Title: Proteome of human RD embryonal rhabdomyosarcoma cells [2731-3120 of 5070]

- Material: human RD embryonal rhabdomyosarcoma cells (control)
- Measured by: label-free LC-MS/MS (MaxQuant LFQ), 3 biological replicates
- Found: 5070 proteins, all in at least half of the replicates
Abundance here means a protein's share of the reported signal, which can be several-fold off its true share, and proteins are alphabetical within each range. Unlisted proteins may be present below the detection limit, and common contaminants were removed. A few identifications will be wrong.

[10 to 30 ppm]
ABCB10; ABLIM1; ABRACL; ABRAXAS2; ACOT8; ADGRL2; AGO2; AHDC1; AK4; AK5; AKAP9; ALG5; ALG8; ANLN; AP3S1; APLP2; APOBEC3B; ARF5; ARFGAP3; ARGLU1; ARHGEF40; ARID1B; ARID2; ARL1.
ARL6IP4; ARMCX3; ARRB1; ATF1; ATOX1; ATP2A1; ATPAF1; ATRX; AURKB; B4GALT5; BABAM1; BCAM; BCKDHB; BCL7A; BDH2; BGN; BID; BPTF; BRAT1; BRCC3; C11orf98; C8orf82; CADM1; CAPN5.
CAPZA2; CARD19; CARS2; CBR3; CBR4; CBS; CCNT1; CD276; CD81; CD82; CDC23; CDC40; CDIPT; CDK2; CDK2AP1/CDK2AP2; CDK5; CDK7; CDK9; CDKAL1; CDKN2C; CEMIP2; CHAF1B; CHD7; CHMP1A.
CKS1B; CLN6; CLU; CMAS; CMSS1; COA6; COTL1; CREBBP; CRELD2; CTPS2; CTSL; DBR1; DCAKD; DDAH1; DDX20; DNAJB12; DNAJC9; DNASE2; DOCK6; DPP9; DPY19L1; DSCC1; DUSP12; EIF2B4.
ELP2; ELP3; EMC10; ENOPH1; ENY2; EOGT; EPHX1; EPN1; EPS15L1; ERAL1; ERC1; ERG28; ERGIC2; ETFDH; EVPL; EXOSC8; EXTL2; EZH2; FAM114A1; FAM210A; FANCD2; FANCI; FAR1; FASTKD5.
FCGRT; FDXR; FGFR4; FLNB; FMR1; FNTA; FOXJ3; FOXRED1; FTO; FXR2; GABARAPL2; GJA1; GLMN; GMFB; GNAI3; GOLM1; GOLT1B; GOPC; GOSR1; GPAT3; GPATCH4; GPHN; GPKOW; GPR107.
GTF2B; GTF2E2; GTF2F1; GTF2H4; GTPBP1; GYS1; HBS1L; HMGCS1; HOOK3; HSPG2; ICMT; IFITM1/IFITM2/IFITM3; IKBKB; INTS11; IRGQ; ISY1; ITPA; JUP; KDELR1; KDM3B; KIDINS220; KIF22; KPNA1; KPNA3.
LACTB; LACTB2; LAMA2; LAMB2; LARP4; LARP7; LEO1; LGMN; LIN28B; LIPA; LMF2; LPGAT1; LPP; LRRC40; LRRC8A; LRRFIP2; LRRTM3; LSM2; MAP1LC3B/MAP1LC3B2; MAP3K20; MAZ; MED14; METTL1; MFGE8.
MIDEAS; MOB1A/MOB1B; MPHOSPH8; MRI1; MRM3; MRPL18; MRPL20; MRPL30; MRPL32; MTERF4; MTG1; MTG2; MTHFS; MTX3; MXRA7; MYADM; MYCBP; MYL1; NAA50; NADK2; NAE1; NAPG; NCBP3; NCOR2.
NDRG3; NDUFA3; NDUFB4; NDUFB7; NDUFC2; NDUFS5; NEDD8; NELFA; NELFCD; NELFE; NEMP1; NEU1; NEXN; NOTCH2; NR2F2; NSD2; NSUN5; NUCB2; NUDT4/NUDT11/NUDT10; NUDT5; OAS3; ODR4; ORC2; PBDC1.
PCCA; PCCB; PCYT1A; PDCD10; PDCL; PELO; PEX3; PGM2; PGM3; PHC2; PHF2; PIGU; PITRM1; PLAA; PLBD1; PLSCR1; PODXL; POFUT2; POLE3; POLR1C; POLR2G; POLR2L; PPFIBP1; PPIE.
PPIL3; PPIL4; PPM1B; PPME1; PPP4R3A; PPP6R3; PRCC; PRKCI; PROCR; PRPSAP1; PRPSAP2; PRRC2A; PSMF1; PSMG2; PTGR3; PTPN2; PTPRF; PYGM; RAB32; RAB9A; RABGGTB; RBM19; RBM24; RCC1L.
RCOR1; RELA; REXO2; RHBDD2; RNF114; RNF20; RNF40; RPAP3; RPP30; RPRD2; RPS19BP1; RPS6KA3; RRAGA/RRAGB; RRAS; RSL24D1; RTCA; SARAF; SARM1; SCAMP2; SCFD2; SEC24B; SEC61G; SEL1L; SELENOF.
SEPHS1; SERF2; SERPINE2; SETD3; SIRT2; SKIC2; SLAIN2; SLC25A20; SLC30A7; SLC35B2; SLC35E1; SLC39A7; SLC7A2; SLC7A5; SMN1; SNTB2; SNX12; SNX17; SNX9; SORCS2; SP1; SPAG7; SPIN1; SPRY1.
SQSTM1; SSR3; STUB1; STX4; STX5; STX7; STXBP1; SULF1; SUPT4H1; TAF4; TAF5; TBCE; TEAD1/TEAD3/TEAD2; THUMPD3; TIMM10B; TIMM17B; TIMM21; TLE3; TMED5; TMEM106B; TMEM126A; TMEM165; TMEM167A; TNPO3.
TNS3; TOX4; TRABD; TRAF6; TRAPPC3; TRMT61A; TRNT1; TTC4; TUBG1/TUBG2; TYMS; UBE2C; UBL5; UFM1; USP10; VIRMA; WASHC4; WASHC5; WASL; WDFY1; WDR48; WNK1; YAP1; YIPF4; YTHDF3.
ZC2HC1A; ZC3H11A; ZC3H13; ZNF146; ZNF512B; ZNF668.